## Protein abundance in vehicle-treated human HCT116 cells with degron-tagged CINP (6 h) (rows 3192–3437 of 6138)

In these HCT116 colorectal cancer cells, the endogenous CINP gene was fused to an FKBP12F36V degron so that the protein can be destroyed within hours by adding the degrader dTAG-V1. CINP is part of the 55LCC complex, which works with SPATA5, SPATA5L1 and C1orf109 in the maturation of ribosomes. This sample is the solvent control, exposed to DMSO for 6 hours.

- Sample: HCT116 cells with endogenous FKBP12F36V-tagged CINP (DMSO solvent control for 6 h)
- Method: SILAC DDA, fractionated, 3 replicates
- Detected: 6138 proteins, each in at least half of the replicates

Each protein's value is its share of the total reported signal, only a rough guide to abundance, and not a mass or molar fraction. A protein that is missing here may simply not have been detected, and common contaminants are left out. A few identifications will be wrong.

| gene | protein id | description | abundance (ppm) | seen in |
| --- | --- | --- | --- | --- |
| ELMO3 | Q96BJ8 | Engulfment and cell motility protein 3 | 30 | 3/3 |
| BCL10 | O95999 | B-cell lymphoma/leukemia 10 | 30 | 3/3 |
| MCCC1 | Q96RQ3 | Methylcrotonoyl-CoA carboxylase subunit alpha, mitochondrial | 30 | 3/3 |
| COMMD8 | Q9NX08 | COMM domain-containing protein 8 | 30 | 2/3 |
| SLC25A32 | Q9H2D1 | Solute carrier family 25 member 32 | 30 | 3/3 |
| TSC22D4 | Q9Y3Q8 | TSC22 domain family protein 4 | 30 | 3/3 |
| RIOK1 | Q9BRS2 | Serine/threonine-protein kinase RIO1 | 30 | 3/3 |
| PHLDA2 | Q53GA4 | Pleckstrin homology-like domain family A member 2 | 30 | 3/3 |
| WDR81 | Q562E7 | WD repeat-containing protein 81 | 30 | 3/3 |
| TASOR | Q9UK61 | Protein TASOR | 29 | 2/3 |
| EIF4ENIF1 | Q9NRA8 | Eukaryotic translation initiation factor 4E transporter | 29 | 3/3 |
| SIL1 | Q9H173 | Nucleotide exchange factor SIL1 | 29 | 3/3 |
| POLB | P06746 | DNA polymerase beta | 29 | 2/3 |
| BTF3L4 | Q96K17 | Transcription factor BTF3 homolog 4 | 29 | 3/3 |
| SYAP1 | Q96A49 | Synapse-associated protein 1 | 29 | 3/3 |
| MRPS10 | P82664 | Small ribosomal subunit protein uS10m | 29 | 3/3 |
| DMAP1 | Q9NPF5 | DNA methyltransferase 1-associated protein 1 | 29 | 3/3 |
| STAU2 | Q9NUL3 | Double-stranded RNA-binding protein Staufen homolog 2 | 29 | 3/3 |
| PTPN2 | P17706 | Tyrosine-protein phosphatase non-receptor type 2 | 29 | 2/3 |
| MRPL49 | Q13405 | Large ribosomal subunit protein mL49 | 29 | 3/3 |
| PVR | P15151 | Poliovirus receptor | 29 | 3/3 |
| BCKDK | O14874 | Branched-chain alpha-ketoacid dehydrogenase kinase | 29 | 3/3 |
| GTSF1 | Q8WW33 | Gametocyte-specific factor 1 | 29 | 2/3 |
| CARD19 | Q96LW7 | Caspase recruitment domain-containing protein 19 | 29 | 3/3 |
| CRYM | Q14894 | Ketimine reductase mu-crystallin | 29 | 3/3 |
| TRIM32 | Q13049 | E3 ubiquitin-protein ligase TRIM32 | 29 | 3/3 |
| MPDU1 | O75352 | Mannose-P-dolichol utilization defect 1 protein | 29 | 3/3 |
| TXNRD2 | Q9NNW7 | Thioredoxin reductase 2, mitochondrial | 29 | 3/3 |
| CDS2 | O95674 | Phosphatidate cytidylyltransferase 2 | 29 | 3/3 |
| DUS3L | Q96G46 | tRNA-dihydrouridine(47) synthase [NAD(P)(+)]-like | 29 | 3/3 |
| NHSL3 | Q9P206 | NHS-like protein 3 | 29 | 3/3 |
| MTHFS | P49914 | 5-formyltetrahydrofolate cyclo-ligase | 29 | 3/3 |
| GLE1 | Q53GS7 | mRNA export factor GLE1 | 29 | 3/3 |
| MTX3 | Q5HYI7 | Metaxin-3 | 29 | 3/3 |
| WIZ | A0A669KBH9 | WIZ zinc finger | 29 | 3/3 |
| ELMO2 | Q96JJ3 | Engulfment and cell motility protein 2 | 29 | 3/3 |
| NT5DC3 | Q86UY8 | 5'-nucleotidase domain-containing protein 3 | 29 | 3/3 |
| ATG16L1 | Q676U5 | Autophagy-related protein 16-1 | 29 | 3/3 |
| NADK2 | Q4G0N4 | NAD kinase 2, mitochondrial | 29 | 3/3 |
| PPP4R1 | Q8TF05 | Serine/threonine-protein phosphatase 4 regulatory subunit 1 | 29 | 3/3 |
| ORC3 | Q9UBD5 | Origin recognition complex subunit 3 | 29 | 3/3 |
| UFSP2 | Q9NUQ7 | Ufm1-specific protease 2 | 29 | 3/3 |
| DNAJC5 | Q9H3Z4 | DnaJ homolog subfamily C member 5 | 29 | 3/3 |
| PFN2 | C9J0J7 | Profilin | 29 | 3/3 |
| FOXK2 | Q01167 | Forkhead box protein K2 | 29 | 3/3 |
| EEFSEC | P57772 | Selenocysteine-specific elongation factor | 29 | 3/3 |
| STRBP | Q96SI9 | Spermatid perinuclear RNA-binding protein | 29 | 2/3 |
| ANKS1A | Q92625 | Ankyrin repeat and SAM domain-containing protein 1A | 29 | 3/3 |
| LRRC57 | Q8N9N7 | Leucine-rich repeat-containing protein 57 | 29 | 3/3 |
| MRPL14 | Q6P1L8 | Large ribosomal subunit protein uL14m | 29 | 3/3 |
| FAM114A1 | Q8IWE2 | Protein NOXP20 | 29 | 3/3 |
| ZNF146 | Q15072 | Zinc finger protein OZF | 29 | 3/3 |
| NDUFB11 | Q9NX14 | NADH dehydrogenase [ubiquinone] 1 beta subcomplex subunit 11, mitochondrial | 29 | 2/3 |
| PCYT2 | Q99447 | Ethanolamine-phosphate cytidylyltransferase | 29 | 2/3 |
| EZH2 | Q15910 | Histone-lysine N-methyltransferase EZH2 | 29 | 3/3 |
| LRSAM1 | Q6UWE0 | E3 ubiquitin-protein ligase LRSAM1 | 29 | 3/3 |
| RRP36 | Q96EU6 | Ribosomal RNA processing protein 36 homolog | 29 | 3/3 |
| AREG | P15514 | Amphiregulin | 29 | 3/3 |
| YBX1 | P67809 | Y-box-binding protein 1 | 29 | 3/3 |
| NSUN4 | Q96CB9 | 5-cytosine rRNA methyltransferase NSUN4 | 29 | 3/3 |
| TAF5 | Q15542 | Transcription initiation factor TFIID subunit 5 | 28 | 2/3 |
| PRPF38B | Q5VTL8 | Pre-mRNA-splicing factor 38B | 28 | 3/3 |
| PTPN6 | P29350 | Tyrosine-protein phosphatase non-receptor type 6 | 28 | 3/3 |
| RPS6KB1 | P23443 | Ribosomal protein S6 kinase beta-1 | 28 | 3/3 |
| PAK1 | Q13153 | Serine/threonine-protein kinase PAK 1 | 28 | 3/3 |
| SUMO1 | P63165 | Small ubiquitin-related modifier 1 | 28 | 2/3 |
| GABARAPL2 | P60520 | Gamma-aminobutyric acid receptor-associated protein-like 2 | 28 | 2/3 |
| CCDC134 | Q9H6E4 | Coiled-coil domain-containing protein 134 | 28 | 2/3 |
| CGN | Q9P2M7 | Cingulin | 28 | 3/3 |
| CAPZA1 | P52907 | F-actin-capping protein subunit alpha-1 | 28 | 3/3 |
| HMGN5 | P82970 | High mobility group nucleosome-binding domain-containing protein 5 | 28 | 2/3 |
| ZC3HC1 | Q86WB0 | Zinc finger C3HC-type protein 1 | 28 | 3/3 |
| ARVCF | O00192 | Splicing regulator ARVCF | 28 | 3/3 |
| FAM210A | Q96ND0 | Protein FAM210A | 28 | 3/3 |
| XPOT | O43592 | Exportin-T | 28 | 3/3 |
| TUBB | P07437 | Tubulin beta chain | 28 | 3/3 |
| CNPY3 | Q9BT09 | Protein canopy homolog 3 | 28 | 3/3 |
| CDC123 | O75794 | Translation initiation factor eIF2 assembly protein | 28 | 3/3 |
| CD2BP2 | O95400 | CD2 antigen cytoplasmic tail-binding protein 2 | 28 | 2/3 |
| FUT11 | Q495W5 | GDP-fucose protein O-fucosyltransferase 4 | 28 | 3/3 |
| IVD | P26440 | Isovaleryl-CoA dehydrogenase, mitochondrial | 28 | 3/3 |
| BCS1L | Q9Y276 | Mitochondrial chaperone BCS1 | 28 | 3/3 |
| ATP5F1D | P30049 | ATP synthase F(1) complex subunit delta, mitochondrial | 28 | 2/3 |
| PTPN12 | Q05209 | Tyrosine-protein phosphatase non-receptor type 12 | 28 | 2/3 |
| NCEH1 | Q6PIU2 | Neutral cholesterol ester hydrolase 1 | 28 | 3/3 |
| SSH3 | Q8TE77 | Protein phosphatase Slingshot homolog 3 | 28 | 3/3 |
| KLK6 | Q92876 | Kallikrein-6 | 28 | 3/3 |
| LAMC1 | P11047 | Laminin subunit gamma-1 | 28 | 3/3 |
| GRIPAP1 | Q4V328 | GRIP1-associated protein 1 | 28 | 3/3 |
| ANKFY1 | Q9P2R3 | Rabankyrin-5 | 28 | 3/3 |
| FOXRED1 | Q96CU9 | FAD-dependent oxidoreductase domain-containing protein 1 | 28 | 3/3 |
| NBAS | A2RRP1 | NBAS subunit of NRZ tethering complex | 28 | 3/3 |
| ERGIC3 | Q9Y282 | Endoplasmic reticulum-Golgi intermediate compartment protein 3 | 28 | 3/3 |
| SDC1 | P18827 | Syndecan-1 | 28 | 3/3 |
| CMC1 | Q7Z7K0 | COX assembly mitochondrial protein homolog | 28 | 2/3 |
| LAMTOR3 | Q9UHA4 | Ragulator complex protein LAMTOR3 | 28 | 3/3 |
| TMEM33 | P57088 | Transmembrane protein 33 | 28 | 3/3 |
| PPP6R2 | O75170 | Serine/threonine-protein phosphatase 6 regulatory subunit 2 | 28 | 3/3 |
| AGTRAP | Q6RW13 | Type-1 angiotensin II receptor-associated protein | 28 | 3/3 |
| EFNB1 | P98172 | Ephrin-B1 | 28 | 3/3 |
| ADO | Q96SZ5 | 2-aminoethanethiol dioxygenase | 28 | 3/3 |
| EIF1AD | Q8N9N8 | Probable RNA-binding protein EIF1AD | 28 | 3/3 |
| POP4 | O95707 | Ribonuclease P protein subunit p29 | 28 | 3/3 |
| MICB | Q29980 | MHC class I polypeptide-related sequence B | 28 | 3/3 |
| CCNK | O75909 | Cyclin-K | 28 | 3/3 |
| UPF3A | Q9H1J1 | Regulator of nonsense transcripts 3A | 28 | 2/3 |
| CLEC16A | Q2KHT3 | Protein CLEC16A | 28 | 2/3 |
| CLU | P10909 | Clusterin | 28 | 3/3 |
| MAEA | Q7L5Y9 | E3 ubiquitin-protein transferase MAEA | 28 | 3/3 |
| ABHD5 | Q8WTS1 | 1-acylglycerol-3-phosphate O-acyltransferase ABHD5 | 28 | 3/3 |
| RING1 | Q06587 | E3 ubiquitin-protein ligase RING1 | 28 | 2/3 |
| MRTFB | Q9ULH7 | Myocardin-related transcription factor B | 28 | 3/3 |
| UQCC2 | Q9BRT2 | Ubiquinol-cytochrome c reductase complex assembly factor 2 | 28 | 3/3 |
| WDR75 | Q8IWA0 | WD repeat-containing protein 75 | 27 | 2/3 |
| FNBP4 | Q8N3X1 | Formin-binding protein 4 | 27 | 3/3 |
| THOC5 | Q13769 | THO complex subunit 5 | 27 | 3/3 |
| GBA1 | P04062 | Lysosomal acid glucosylceramidase | 27 | 3/3 |
| CACTIN | Q8WUQ7 | Splicing factor Cactin | 27 | 3/3 |
| ANAPC2 | Q9UJX6 | Anaphase-promoting complex subunit 2 | 27 | 3/3 |
| UAP1L1 | Q3KQV9 | UDP-N-acetylhexosamine pyrophosphorylase-like protein 1 | 27 | 3/3 |
| AAR2 | Q9Y312 | Protein AAR2 homolog | 27 | 3/3 |
| POLE3 | Q9NRF9 | DNA polymerase epsilon subunit 3 | 27 | 3/3 |
| APP | P05067 | Amyloid-beta precursor protein | 27 | 2/3 |
| SURF2 | Q15527 | Surfeit locus protein 2 | 27 | 3/3 |
| NUDT4 | Q9NZJ9 | Diphosphoinositol polyphosphate phosphohydrolase 2 | 27 | 3/3 |
| CASC3 | O15234 | Protein CASC3 | 27 | 3/3 |
| DNAJC17 | Q9NVM6 | DnaJ homolog subfamily C member 17 | 27 | 2/3 |
| EXOC8 | Q8IYI6 | Exocyst complex component 8 | 27 | 3/3 |
| PPP6C | O00743 | Serine/threonine-protein phosphatase 6 catalytic subunit | 27 | 3/3 |
| ABRAXAS2 | Q15018 | BRISC complex subunit Abraxas 2 | 27 | 3/3 |
| UPF3B | Q9BZI7 | Regulator of nonsense transcripts 3B | 27 | 3/3 |
| NARS2 | Q96I59 | Asparaginyl-tRNA synthetase | 27 | 3/3 |
| TANC1 | Q9C0D5 | Protein TANC1 | 27 | 3/3 |
| EMC8 | O43402 | ER membrane protein complex subunit 8 | 27 | 3/3 |
| NUDT2 | P50583 | Bis(5'-nucleosyl)-tetraphosphatase [asymmetrical] | 27 | 3/3 |
| PRPF39 | Q86UA1 | Pre-mRNA-processing factor 39 | 27 | 3/3 |
| MRPL42 | Q9Y6G3 | Large ribosomal subunit protein mL42 | 27 | 2/3 |
| MAP4K4 | E7EN19 | non-specific serine/threonine protein kinase | 27 | 3/3 |
| TTC9C | Q8N5M4 | Tetratricopeptide repeat protein 9C | 27 | 3/3 |
| ZC3H18 | Q86VM9 | Zinc finger CCCH domain-containing protein 18 | 27 | 3/3 |
| GCDH | Q92947 | Glutaryl-CoA dehydrogenase, mitochondrial | 27 | 3/3 |
| ZNF593 | O00488 | Zinc finger protein 593 | 27 | 3/3 |
| ARPC5 | O15511 | Actin-related protein 2/3 complex subunit 5 | 27 | 3/3 |
| SRGAP1 | Q7Z6B7 | SLIT-ROBO Rho GTPase-activating protein 1 | 27 | 3/3 |
| FUCA2 | Q9BTY2 | Plasma alpha-L-fucosidase | 27 | 3/3 |
| MT-ND1 | P03886 | NADH-ubiquinone oxidoreductase chain 1 | 27 | 3/3 |
| TAOK1 | Q7L7X3 | Serine/threonine-protein kinase TAO1 | 27 | 3/3 |
| MAPK8 | P45983 | Mitogen-activated protein kinase 8 | 27 | 2/3 |
| ARMCX3 | Q9UH62 | Armadillo repeat-containing X-linked protein 3 | 27 | 2/3 |
| PARP4 | Q9UKK3 | Protein mono-ADP-ribosyltransferase PARP4 | 27 | 3/3 |
| UQCR10 | Q9UDW1 | Cytochrome b-c1 complex subunit 9 | 27 | 3/3 |
| CCNT2 | O60583 | Cyclin-T2 | 27 | 3/3 |
| HEATR3 | Q7Z4Q2 | HEAT repeat-containing protein 3 | 27 | 3/3 |
| QRICH1 | Q2TAL8 | Transcriptional regulator QRICH1 | 27 | 3/3 |
| SLC29A1 | Q99808 | Equilibrative nucleoside transporter 1 | 27 | 2/3 |
| DHTKD1 | Q96HY7 | 2-oxoadipate dehydrogenase complex component E1 | 26 | 3/3 |
| UNG | P13051 | Uracil-DNA glycosylase | 26 | 3/3 |
| POM121C | A8CG34 | Nuclear envelope pore membrane protein POM 121C | 26 | 3/3 |
| SUSD2 | Q9UGT4 | Sushi domain-containing protein 2 | 26 | 3/3 |
| EPN1 | Q9Y6I3 | Epsin-1 | 26 | 3/3 |
| CKAP2 | Q8WWK9 | Cytoskeleton-associated protein 2 | 26 | 3/3 |
| NUP37 | Q8NFH4 | Nucleoporin Nup37 | 26 | 3/3 |
| TMEM70 | Q9BUB7 | Transmembrane protein 70, mitochondrial | 26 | 3/3 |
| PPP4C | P60510 | Serine/threonine-protein phosphatase 4 catalytic subunit | 26 | 3/3 |
| MMAB | Q96EY8 | Corrinoid adenosyltransferase MMAB | 26 | 3/3 |
| BCL2L1 | Q07817 | Bcl-2-like protein 1 | 26 | 3/3 |
| DFFB | O76075 | DNA fragmentation factor subunit beta | 26 | 3/3 |
| HOOK3 | Q86VS8 | Protein Hook homolog 3 | 26 | 2/3 |
| JMJD1C | Q15652 | Probable JmjC domain-containing histone demethylation protein 2C | 26 | 3/3 |
| MECP2 | P51608 | Methyl-CpG-binding protein 2 | 26 | 3/3 |
| PKN1 | Q16512 | Serine/threonine-protein kinase N1 | 26 | 3/3 |
| PHRF1 | Q9P1Y6 | PHD and RING finger domain-containing protein 1 | 26 | 3/3 |
| PNPLA2 | Q96AD5 | Patatin-like phospholipase domain-containing protein 2 | 26 | 3/3 |
| JAGN1 | Q8N5M9 | Protein jagunal homolog 1 | 26 | 3/3 |
| GAN | Q9H2C0 | Gigaxonin | 26 | 2/3 |
| TRIT1 | Q9H3H1 | tRNA dimethylallyltransferase | 26 | 2/3 |
| YIPF6 | Q96EC8 | Protein YIPF6 | 26 | 3/3 |
| CTTNBP2NL | Q9P2B4 | CTTNBP2 N-terminal-like protein | 26 | 3/3 |
| TAB1 | Q15750 | TGF-beta-activated kinase 1 and MAP3K7-binding protein 1 | 26 | 3/3 |
| RABEPK | Q7Z6M1 | Rab9 effector protein with kelch motifs | 26 | 2/3 |
| SH3KBP1 | Q96B97 | SH3 domain-containing kinase-binding protein 1 | 26 | 3/3 |
| C2orf49 | Q9BVC5 | Ashwin | 26 | 2/3 |
| ARL1 | P40616 | ADP-ribosylation factor-like protein 1 | 26 | 3/3 |
| VPS25 | Q9BRG1 | Vacuolar protein-sorting-associated protein 25 | 26 | 3/3 |
| ATOX1 | O00244 | Copper transport protein ATOX1 | 26 | 2/3 |
| STX8 | Q9UNK0 | Syntaxin-8 | 26 | 2/3 |
| MED23 | Q9ULK4 | Mediator of RNA polymerase II transcription subunit 23 | 26 | 3/3 |
| COX7A2L | O14548 | Cytochrome c oxidase subunit 7A2-like, mitochondrial | 26 | 3/3 |
| CNOT10 | Q9H9A5 | CCR4-NOT transcription complex subunit 10 | 26 | 3/3 |
| UNC119B | A6NIH7 | Protein unc-119 homolog B | 26 | 3/3 |
| SULT1A1 | P50225 | Sulfotransferase 1A1 | 26 | 3/3 |
| TNFAIP2 | Q03169 | Tumor necrosis factor alpha-induced protein 2 | 26 | 3/3 |
| PCDH1 | Q08174 | Protocadherin-1 | 26 | 3/3 |
| DCTN4 | Q9UJW0 | Dynactin subunit 4 | 26 | 3/3 |
| INIP | Q9NRY2 | SOSS complex subunit C | 26 | 3/3 |
| FAS | P25445 | Tumor necrosis factor receptor superfamily member 6 | 26 | 3/3 |
| HIF1AN | Q9NWT6 | Hypoxia-inducible factor 1-alpha inhibitor | 25 | 2/3 |
| SEPTIN8 | Q92599 | Septin-8 | 25 | 3/3 |
| S100A2 | P29034 | Protein S100-A2 | 25 | 2/3 |
| FN3KRP | Q9HA64 | Ketosamine-3-kinase | 25 | 3/3 |
| TRMT2A | Q8IZ69 | tRNA (uracil-5-)-methyltransferase homolog A | 25 | 3/3 |
| MAN2B1 | O00754 | Lysosomal alpha-mannosidase | 25 | 3/3 |
| MED24 | O75448 | Mediator of RNA polymerase II transcription subunit 24 | 25 | 3/3 |
| KYAT3 | Q6YP21 | Kynurenine--oxoglutarate transaminase 3 | 25 | 2/3 |
| TIMELESS | Q9UNS1 | Protein timeless homolog | 25 | 3/3 |
| PDLIM2 | Q96JY6 | PDZ and LIM domain protein 2 | 25 | 2/3 |
| UBR2 | Q8IWV8 | E3 ubiquitin-protein ligase UBR2 | 25 | 3/3 |
| MED27 | Q6P2C8 | Mediator of RNA polymerase II transcription subunit 27 | 25 | 3/3 |
| WDR35 | Q9P2L0 | WD repeat-containing protein 35 | 25 | 2/3 |
| PEX12 | O00623 | Peroxisome assembly protein 12 | 25 | 3/3 |
| SLC44A1 | Q8WWI5 | Choline transporter-like protein 1 | 25 | 3/3 |
| EPS8 | Q12929 | Epidermal growth factor receptor kinase substrate 8 | 25 | 3/3 |
| AURKB | Q96GD4 | Aurora kinase B | 25 | 3/3 |
| ARHGEF17 | Q96PE2 | Rho guanine nucleotide exchange factor 17 | 25 | 3/3 |
| POLG | P54098 | DNA polymerase subunit gamma-1 | 25 | 2/3 |
| INPP4A | Q96PE3 | Inositol polyphosphate-4-phosphatase type I A | 25 | 3/3 |
| NECTIN2 | Q92692 | Nectin-2 | 25 | 3/3 |
| MAFG | O15525 | Transcription factor MafG | 25 | 3/3 |
| AMFR | Q9UKV5 | E3 ubiquitin-protein ligase AMFR | 25 | 3/3 |
| FYCO1 | Q9BQS8 | FYVE and coiled-coil domain-containing protein 1 | 25 | 3/3 |
| MAP7D1 | Q3KQU3 | MAP7 domain-containing protein 1 | 25 | 3/3 |
| CAV2 | P51636 | Caveolin-2 | 25 | 3/3 |
| CCZ1B/CCZ1 | P86790 | Vacuolar fusion protein CCZ1 homolog B | 25 | 3/3 |
| MRPL32 | Q9BYC8 | Large ribosomal subunit protein bL32m | 25 | 3/3 |
| TCF20 | Q9UGU0 | Transcription factor 20 | 25 | 2/3 |
| SDE2 | Q6IQ49 | Splicing regulator SDE2 | 25 | 3/3 |
| PDZD8 | Q8NEN9 | PDZ domain-containing protein 8 | 25 | 3/3 |
| UNK | Q9C0B0 | RING finger protein unkempt homolog | 25 | 3/3 |
| LAMB3 | Q13751 | Laminin subunit beta-3 | 25 | 3/3 |
| NT5C3A | Q9H0P0 | Cytosolic 5'-nucleotidase 3A | 25 | 2/3 |
| COG4 | Q9H9E3 | Conserved oligomeric Golgi complex subunit 4 | 25 | 3/3 |
| CNOT3 | O75175 | CCR4-NOT transcription complex subunit 3 | 25 | 2/3 |
| SENP3 | Q9H4L4 | Sentrin-specific protease 3 | 25 | 3/3 |
| DCK | P27707 | Deoxycytidine kinase | 25 | 3/3 |
| UBQLN2 | Q9UHD9 | Ubiquilin-2 | 25 | 3/3 |
| HERC4 | Q5GLZ8 | Probable E3 ubiquitin-protein ligase HERC4 | 25 | 3/3 |
| CFDP1 | Q9UEE9 | Craniofacial development protein 1 | 25 | 3/3 |
| CD47 | Q08722 | Leukocyte surface antigen CD47 | 25 | 3/3 |
| RAB8B | Q92930 | Ras-related protein Rab-8B | 25 | 3/3 |
| PIK3R4 | Q99570 | Phosphoinositide 3-kinase regulatory subunit 4 | 25 | 3/3 |
| SCD5 | Q86SK9 | Stearoyl-CoA desaturase 5 | 25 | 3/3 |
| COG7 | P83436 | Conserved oligomeric Golgi complex subunit 7 | 25 | 3/3 |
| PLXNA1 | Q9UIW2 | Plexin-A1 | 25 | 3/3 |
| WASF1 | Q92558 | Actin-binding protein WASF1 | 25 | 3/3 |
| WDFY1 | Q8IWB7 | WD repeat and FYVE domain-containing protein 1 | 25 | 2/3 |
| AUH | Q13825 | Methylglutaconyl-CoA hydratase, mitochondrial | 25 | 2/3 |